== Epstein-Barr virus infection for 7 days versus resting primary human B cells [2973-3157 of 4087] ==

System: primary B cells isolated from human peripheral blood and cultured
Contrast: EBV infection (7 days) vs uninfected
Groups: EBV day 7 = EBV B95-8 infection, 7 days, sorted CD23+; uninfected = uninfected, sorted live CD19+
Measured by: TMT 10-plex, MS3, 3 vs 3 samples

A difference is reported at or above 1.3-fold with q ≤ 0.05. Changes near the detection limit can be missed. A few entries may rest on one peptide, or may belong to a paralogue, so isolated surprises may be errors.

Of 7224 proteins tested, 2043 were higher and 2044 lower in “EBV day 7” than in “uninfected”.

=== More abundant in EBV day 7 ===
DCP2 (m7GpppN-mRNA hydrolase) [Q8IU60] — 1.6x, 3/3 agree
MAP7D1 (MAP7 domain-containing protein 1) [Q3KQU3] — 1.6x, 3/3 agree
KATNA1 (Katanin p60 ATPase-containing subunit A1) [O75449] — 1.6x, 3/3 agree
NIFK (MKI67 FHA domain-interacting nucleolar phosphoprotein) [Q9BYG3] — 1.6x, 3/3 agree
EIF4H (Eukaryotic translation initiation factor 4H) [Q15056] — 1.6x, 3/3 agree
PGM3 (Phosphoacetylglucosamine mutase) [O95394] — 1.6x, 3/3 agree
NT5C3A (Cytosolic 5'-nucleotidase 3A) [Q9H0P0] — 1.6x, 3/3 agree
UBR5 (E3 ubiquitin-protein ligase UBR5) [O95071] — 1.6x, 3/3 agree
MRPS25 (Small ribosomal subunit protein mS25) [P82663] — 1.6x, 3/3 agree
EIF2B1 (Translation initiation factor eIF2B subunit alpha) [Q14232] — 1.6x, 3/3 agree
USP42 (Ubiquitin carboxyl-terminal hydrolase 42) [Q9H9J4] — 1.6x, 2/2 agree
PFDN5 (Prefoldin subunit 5) [Q99471] — 1.6x, 3/3 agree
POLR1A (DNA-directed RNA polymerase I subunit RPA1) [O95602] — 1.6x, 3/3 agree
ZNF330 (Zinc finger protein 330) [Q9Y3S2] — 1.6x, 3/3 agree
RLF (Zinc finger protein Rlf) [Q13129] — 1.6x, 3/3 agree
RPL18A (Large ribosomal subunit protein eL20) [Q02543] — 1.6x, 3/3 agree
ERN1 (Serine/threonine-protein kinase/endoribonuclease IRE1) [O75460] — 1.6x, 3/3 agree
EEF2 (Elongation factor 2) [P13639] — 1.6x, 3/3 agree
POLR1G (DNA-directed RNA polymerase I subunit RPA34) [O15446] — 1.6x, 3/3 agree
HMGN5 (High mobility group nucleosome-binding domain-containing protein 5) [P82970] — 1.6x, 3/3 agree
CRYBG1 (Beta/gamma crystallin domain-containing protein 1) [Q9Y4K1] — 1.6x, 3/3 agree
ENDOD1 (Endonuclease domain-containing 1 protein) [O94919] — 1.6x, 3/3 agree
RUNX3 (Runt-related transcription factor 3) [Q13761] — 1.6x, 3/3 agree
SEC23B (Protein transport protein Sec23B) [Q15437] — 1.6x, 3/3 agree
MRPL17 (Large ribosomal subunit protein bL17m) [Q9NRX2] — 1.6x, 3/3 agree
NOC2L (Nucleolar complex protein 2 homolog) [Q9Y3T9] — 1.6x, 3/3 agree
PGRMC1 (Membrane-associated progesterone receptor component 1) [O00264] — 1.6x, 3/3 agree
SDF2L1 (Stromal cell-derived factor 2-like protein 1) [Q9HCN8] — 1.6x, 3/3 agree
NAA10 (N-alpha-acetyltransferase 10) [P41227] — 1.6x, 3/3 agree
MRPL44 (Large ribosomal subunit protein mL44) [Q9H9J2] — 1.6x, 3/3 agree
RPS4X (Small ribosomal subunit protein eS4, X isoform) [P62701] — 1.6x, 3/3 agree
TTC39C (Tetratricopeptide repeat protein 39C) [Q8N584] — 1.6x, 3/3 agree
EIF2AK4 (eIF-2-alpha kinase GCN2) [Q9P2K8] — 1.6x, 3/3 agree
NAP1L1 (Nucleosome assembly protein 1-like 1) [P55209] — 1.6x, 3/3 agree
TBC1D2B (TBC1 domain family member 2B) [Q9UPU7] — 1.6x, 3/3 agree
RNF139 (E3 ubiquitin-protein ligase RNF139) [Q8WU17] — 1.6x, 3/3 agree
GEMIN2 (Gem-associated protein 2) [O14893] — 1.6x, 3/3 agree
BMS1 (Ribosome biogenesis protein BMS1 homolog) [Q14692] — 1.6x, 3/3 agree
RPL31 (Large ribosomal subunit protein eL31) [P62899] — 1.6x, 3/3 agree
RPS5 (Small ribosomal subunit protein uS7) [P46782] — 1.6x, 3/3 agree
DMAC2 (Distal membrane-arm assembly complex protein 2) [Q9NW81] — 1.6x, 3/3 agree
EIF2B2 (Translation initiation factor eIF2B subunit beta) [P49770] — 1.6x, 3/3 agree
PLOD3 (Multifunctional procollagen lysine hydroxylase and glycosyltransferase LH3) [O60568] — 1.6x, 3/3 agree
RAB8B (Ras-related protein Rab-8B) [Q92930] — 1.6x, 3/3 agree
ERP44 (Endoplasmic reticulum resident protein 44) [Q9BS26] — 1.6x, 3/3 agree
RPS17 (Small ribosomal subunit protein eS17) [P08708] — 1.6x, 3/3 agree
PSME3IP1 (PSME3-interacting protein) [Q9GZU8] — 1.6x, 3/3 agree
ACAD10 (Acyl-CoA dehydrogenase family member 10) [Q6JQN1] — 1.6x, 3/3 agree
LCK (Tyrosine-protein kinase Lck) [P06239] — 1.6x, 3/3 agree
MGME1 (Mitochondrial genome maintenance exonuclease 1) [Q9BQP7] — 1.6x, 3/3 agree
BTF3 (Transcription factor BTF3) [P20290] — 1.6x, 3/3 agree
HAUS4 (HAUS augmin-like complex subunit 4) [Q9H6D7] — 1.6x, 3/3 agree
TARS1 (Threonine--tRNA ligase 1, cytoplasmic) [P26639] — 1.6x, 3/3 agree
CRCP (DNA-directed RNA polymerase III subunit RPC9) [O75575] — 1.6x, 3/3 agree
PALS1 (Protein PALS1) [Q8N3R9] — 1.5x, 3/3 agree
RHOG (Rho-related GTP-binding protein RhoG) [P84095] — 1.5x, 3/3 agree
PEX19 (Peroxisomal biogenesis factor 19) [P40855] — 1.5x, 3/3 agree
POLR1F (DNA-directed RNA polymerase I subunit RPA43) [Q3B726] — 1.5x, 3/3 agree
RPS18 (Small ribosomal subunit protein uS13) [P62269] — 1.5x, 3/3 agree
RPL7A (Large ribosomal subunit protein eL8) [P62424] — 1.5x, 3/3 agree
NCF4 (Neutrophil cytosol factor 4) [Q15080] — 1.5x, 3/3 agree
CNOT8 (CCR4-NOT transcription complex subunit 8) [Q9UFF9] — 1.5x, 3/3 agree
CD99 (CD99 antigen) [P14209] — 1.5x, 3/3 agree
TENT4B (Terminal nucleotidyltransferase 4B) [Q8NDF8] — 1.5x, 3/3 agree
FARP2 (FERM, ARHGEF and pleckstrin domain-containing protein 2) [O94887] — 1.5x, 3/3 agree
ATAD3A (ATPase family AAA domain-containing protein 3A) [Q9NVI7] — 1.5x, 3/3 agree
GALE (UDP-glucose 4-epimerase) [Q14376] — 1.5x, 3/3 agree
SLC25A15 (Mitochondrial ornithine transporter 1) [Q9Y619] — 1.5x, 3/3 agree
RPL27 (Large ribosomal subunit protein eL27) [P61353] — 1.5x, 3/3 agree
DPH1 (2-(3-amino-3-carboxypropyl)histidine synthase subunit 1) [Q9BZG8] — 1.5x, 3/3 agree
RAB5A (Ras-related protein Rab-5A) [P20339] — 1.5x, 3/3 agree
ACSL1 (Long-chain-fatty-acid--CoA ligase 1) [P33121] — 1.5x, 3/3 agree
RPAP1 (RNA polymerase II-associated protein 1) [Q9BWH6] — 1.5x, 2/2 agree
CCT6A (T-complex protein 1 subunit zeta) [P40227] — 1.5x, 3/3 agree
RPS11 (Small ribosomal subunit protein uS17) [P62280] — 1.5x, 3/3 agree
AATF (Protein AATF) [Q9NY61] — 1.5x, 3/3 agree
TUT1 (Speckle targeted PIP5K1A-regulated poly(A) polymerase) [Q9H6E5] — 1.5x, 3/3 agree
RPL13A (Large ribosomal subunit protein uL13) [P40429] — 1.5x, 3/3 agree
RPL26 (Large ribosomal subunit protein uL24) [P61254] — 1.5x, 3/3 agree
ELOC (Elongin-C) [Q15369] — 1.5x, 3/3 agree
RPL28 (Large ribosomal subunit protein eL28) [P46779] — 1.5x, 3/3 agree
P4HB (Protein disulfide-isomerase) [P07237] — 1.5x, 3/3 agree
BTAF1 (TATA-binding protein-associated factor 172) [O14981] — 1.5x, 3/3 agree
XPNPEP3 (Xaa-Pro aminopeptidase 3) [Q9NQH7] — 1.5x, 3/3 agree
RBBP7 (Histone-binding protein RBBP7) [Q16576] — 1.5x, 3/3 agree
MRPS18A (Large ribosomal subunit protein mL66) [Q9NVS2] — 1.5x, 3/3 agree
CLK3 (Dual specificity protein kinase CLK3) [P49761] — 1.5x, 3/3 agree
RPS12 (Small ribosomal subunit protein eS12) [P25398] — 1.5x, 3/3 agree
SUZ12 (Polycomb protein SUZ12) [Q15022] — 1.5x, 3/3 agree
MRPL58 (Large ribosomal subunit protein mL62) [Q14197] — 1.5x, 3/3 agree
ALCAM (CD166 antigen) [Q13740] — 1.5x, 3/3 agree
EIF4EBP1 (Eukaryotic translation initiation factor 4E-binding protein 1) [Q13541] — 1.5x, 3/3 agree
RPL9 (Large ribosomal subunit protein uL6) [P32969] — 1.5x, 3/3 agree

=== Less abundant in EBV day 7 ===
LAT2 (Linker for activation of T-cells family member 2) [Q9GZY6] — 1.5x, 3/3 agree
STK26 (Serine/threonine-protein kinase 26) [Q9P289] — 1.5x, 3/3 agree
NFYA (Nuclear transcription factor Y subunit alpha) [P23511] — 1.5x, 3/3 agree
TP53BP1 (TP53-binding protein 1) [Q12888] — 1.5x, 3/3 agree
UQCRFS1P1 (Putative cytochrome b-c1 complex subunit Rieske-like protein 1) [P0C7P4] — 1.5x, 3/3 agree
ZNF148 (Zinc finger protein 148) [Q9UQR1] — 1.5x, 3/3 agree
PDCD6 (Programmed cell death protein 6) [O75340] — 1.5x, 3/3 agree
PSMD10 (26S proteasome non-ATPase regulatory subunit 10) [O75832] — 1.5x, 3/3 agree
HIBCH (3-hydroxyisobutyryl-CoA hydrolase, mitochondrial) [Q6NVY1] — 1.5x, 3/3 agree
ECI2 (Enoyl-CoA delta isomerase 2) [O75521] — 1.5x, 3/3 agree
STK25 (Serine/threonine-protein kinase 25) [O00506] — 1.5x, 3/3 agree
NDUFAF6 (NADH dehydrogenase (ubiquinone) complex I, assembly factor 6) [Q330K2] — 1.5x, 3/3 agree
ING5 (Inhibitor of growth protein 5) [Q8WYH8] — 1.5x, 3/3 agree
LIG4 (DNA ligase 4) [P49917] — 1.5x, 3/3 agree
ARPC5 (Actin-related protein 2/3 complex subunit 5) [O15511] — 1.5x, 3/3 agree
CHEK2 (Serine/threonine-protein kinase Chk2) [O96017] — 1.5x, 3/3 agree
PLEKHO2 (Pleckstrin homology domain-containing family O member 2) [Q8TD55] — 1.5x, 3/3 agree
RNF166 (E3 ubiquitin-protein ligase RNF166) [Q96A37] — 1.5x, 3/3 agree
PPP3CB (Serine/threonine-protein phosphatase 2B catalytic subunit beta isoform) [P16298] — 1.5x, 3/3 agree
RAB6A (Ras-related protein Rab-6A) [P20340] — 1.5x, 3/3 agree
SNU13 (NHP2-like protein 1) [P55769] — 1.5x, 3/3 agree
RENBP (N-acylglucosamine 2-epimerase) [P51606] — 1.5x, 3/3 agree
RING1 (E3 ubiquitin-protein ligase RING1) [Q06587] — 1.5x, 3/3 agree
NFATC3 (Nuclear factor of activated T-cells, cytoplasmic 3) [Q12968] — 1.5x, 3/3 agree
DHX15 (ATP-dependent RNA helicase DHX15) [O43143] — 1.5x, 3/3 agree
SPCS2 (Signal peptidase complex subunit 2) [Q15005] — 1.5x, 3/3 agree
CARMIL2 (Capping protein, Arp2/3 and myosin-I linker protein 2) [Q6F5E8] — 1.5x, 3/3 agree
ZC3H12A (Endoribonuclease ZC3H12A) [Q5D1E8] — 1.5x, 3/3 agree
WIPI2 (WD repeat domain phosphoinositide-interacting protein 2) [Q9Y4P8] — 1.5x, 3/3 agree
TSC1 (Hamartin) [Q92574] — 1.5x, 2/2 agree
RFXAP (Regulatory factor X-associated protein) [O00287] — 1.5x, 3/3 agree
METTL14 (N(6)-adenosine-methyltransferase non-catalytic subunit METTL14) [Q9HCE5] — 1.5x, 3/3 agree
DHRS7 (Dehydrogenase/reductase SDR family member 7) [Q9Y394] — 1.5x, 3/3 agree
EWSR1 (RNA-binding protein EWS) [Q01844] — 1.5x, 3/3 agree
RAB2B (Ras-related protein Rab-2B) [Q8WUD1] — 1.5x, 3/3 agree
FCMR (Immunoglobulin mu Fc receptor) [O60667] — 1.5x, 3/3 agree
BLNK (B-cell linker protein) [Q8WV28] — 1.5x, 3/3 agree
TANK (TRAF family member-associated NF-kappa-B activator) [Q92844] — 1.5x, 3/3 agree
TAF7 (Transcription initiation factor TFIID subunit 7) [Q15545] — 1.5x, 3/3 agree
ITFG2 (KICSTOR complex protein ITFG2) [Q969R8] — 1.5x, 3/3 agree
ARID1B (AT-rich interactive domain-containing protein 1B) [Q8NFD5] — 1.5x, 3/3 agree
NEK9 (Serine/threonine-protein kinase Nek9) [Q8TD19] — 1.5x, 3/3 agree
ANKRD10 (Ankyrin repeat domain-containing protein 10) [Q9NXR5] — 1.5x, 3/3 agree
BTLA (B- and T-lymphocyte attenuator) [Q7Z6A9] — 1.5x, 3/3 agree
SLC25A20 (Mitochondrial carnitine/acylcarnitine carrier protein) [O43772] — 1.5x, 3/3 agree
CHD2 (Chromodomain-helicase-DNA-binding protein 2) [O14647] — 1.5x, 3/3 agree
TMED3 (Transmembrane emp24 domain-containing protein 3) [Q9Y3Q3] — 1.5x, 3/3 agree
TCOF1 (Treacle protein) [Q13428] — 1.5x, 3/3 agree
GIGYF1 (GRB10-interacting GYF protein 1) [O75420] — 1.5x, 3/3 agree
TRIM65 (E3 ubiquitin-protein ligase TRIM65) [Q6PJ69] — 1.5x, 3/3 agree
BORCS8 (BLOC-1-related complex subunit 8) [Q96FH0] — 1.5x, 3/3 agree
TRAPPC6B (Trafficking protein particle complex subunit 6B) [Q86SZ2] — 1.5x, 3/3 agree
PIK3R4 (Phosphoinositide 3-kinase regulatory subunit 4) [Q99570] — 1.5x, 3/3 agree
NDUFA8 (NADH dehydrogenase [ubiquinone] 1 alpha subcomplex subunit 8) [P51970] — 1.5x, 3/3 agree
ARL14EP (ARL14 effector protein) [Q8N8R7] — 1.5x, 2/2 agree
KLC4 (Kinesin light chain 4) [Q9NSK0] — 1.5x, 3/3 agree
ISOC1 (Isochorismatase domain-containing protein 1) [Q96CN7] — 1.5x, 3/3 agree
CLTB (Clathrin light chain B) [P09497] — 1.5x, 3/3 agree
PPP1CC (Serine/threonine-protein phosphatase PP1-gamma catalytic subunit) [P36873] — 1.5x, 3/3 agree
S100A11 (Protein S100-A11) [P31949] — 1.5x, 3/3 agree
CPPED1 (Serine/threonine-protein phosphatase CPPED1) [Q9BRF8] — 1.5x, 3/3 agree
DEF6 (Differentially expressed in FDCP 6 homolog) [Q9H4E7] — 1.5x, 3/3 agree
CRNKL1 (Crooked neck-like protein 1) [Q9BZJ0] — 1.5x, 3/3 agree
NDUFA7 (NADH dehydrogenase [ubiquinone] 1 alpha subcomplex subunit 7) [O95182] — 1.5x, 3/3 agree
MICALL1 (MICAL-like protein 1) [Q8N3F8] — 1.5x, 3/3 agree
TLR9 (Toll-like receptor 9) [Q9NR96] — 1.5x, 3/3 agree
PTK2 (Focal adhesion kinase 1) [Q05397] — 1.5x, 3/3 agree
STRN3 (Striatin-3) [Q13033] — 1.5x, 3/3 agree
SAE1 (SUMO-activating enzyme subunit 1) [Q9UBE0] — 1.5x, 3/3 agree
ERP29 (Endoplasmic reticulum resident protein 29) [P30040] — 1.5x, 3/3 agree
PCK2 (Phosphoenolpyruvate carboxykinase [GTP], mitochondrial) [Q16822] — 1.5x, 3/3 agree
YEATS4 (YEATS domain-containing protein 4) [O95619] — 1.5x, 3/3 agree
CCDC69 (Coiled-coil domain-containing protein 69) [A6NI79] — 1.5x, 3/3 agree
MSI2 (RNA-binding protein Musashi homolog 2) [Q96DH6] — 1.5x, 3/3 agree
CTBS (Di-N-acetylchitobiase) [Q01459] — 1.5x, 3/3 agree
CCDC12 (Coiled-coil domain-containing protein 12) [Q8WUD4] — 1.5x, 3/3 agree
BORCS5 (BLOC-1-related complex subunit 5) [Q969J3] — 1.5x, 3/3 agree
HPS6 (BLOC-2 complex member HPS6) [Q86YV9] — 1.5x, 3/3 agree
NDUFB6 (NADH dehydrogenase [ubiquinone] 1 beta subcomplex subunit 6) [O95139] — 1.5x, 3/3 agree
HNRNPA2B1 (Heterogeneous nuclear ribonucleoproteins A2/B1) [P22626] — 1.5x, 3/3 agree
ARPC1A (Actin-related protein 2/3 complex subunit 1A) [Q92747] — 1.5x, 3/3 agree
LRIF1 (Ligand-dependent nuclear receptor-interacting factor 1) [Q5T3J3] — 1.5x, 3/3 agree
IGFN1 (Immunoglobulin-like and fibronectin type III domain-containing protein 1) [Q86VF2] — 1.5x, 3/3 agree
PCNT (Pericentrin) [O95613] — 1.5x, 3/3 agree
TMEM126A (Transmembrane protein 126A) [Q9H061] — 1.5x, 3/3 agree
MTOR (Serine/threonine-protein kinase mTOR) [P42345] — 1.5x, 3/3 agree
ASAP1 (Arf-GAP with SH3 domain, ANK repeat and PH domain-containing protein 1) [Q9ULH1] — 1.5x, 3/3 agree
PRP4K (Serine/threonine-protein kinase PRP4 homolog) [Q13523] — 1.5x, 3/3 agree
SNRNP27 (U4/U6.U5 small nuclear ribonucleoprotein 27 kDa protein) [Q8WVK2] — 1.5x, 3/3 agree
CPNE1 (Copine-1) [Q99829] — 1.5x, 3/3 agree
IGHD (Immunoglobulin heavy constant delta) [P01880] — 1.5x, 3/3 agree
VPS50 (Syndetin) [Q96JG6] — 1.5x, 3/3 agree